# Trypanosoma brucei TAX-1, Protein TAX-1

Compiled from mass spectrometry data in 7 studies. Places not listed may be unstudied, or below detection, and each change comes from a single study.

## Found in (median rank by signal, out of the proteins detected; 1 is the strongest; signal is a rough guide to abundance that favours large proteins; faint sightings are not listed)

  bloodstream-form parasites (Trypanosoma brucei brucei with Mus musculus)	#2100 of 5300 (1 study)
  bloodstream form	#1900 of 3900 (1 study)
  cultured cells	#2200 of 3600 (5 studies, 1800 to 2600)